PA14_16180, Flotillin family protein, Pseudomonas aeruginosa [A0A0H2ZEZ8]

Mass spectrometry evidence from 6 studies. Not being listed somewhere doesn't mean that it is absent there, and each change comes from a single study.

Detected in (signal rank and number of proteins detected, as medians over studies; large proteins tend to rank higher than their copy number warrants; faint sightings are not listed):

cultured cells — no. 1100 of 2500 (6 studies, 320 to 2200)

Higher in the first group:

nutrient-replete growth vs 48 h nitrogen starvation — Pseudomonas aeruginosa UCBPP-PA14 cells in MOPS minimal medium — 7.7× (n=4)

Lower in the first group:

10 µM calprotectin vs untreated — Pseudomonas aeruginosa PA14 cells grown in metal-replete chemically defined medium — 1.8× (n=5)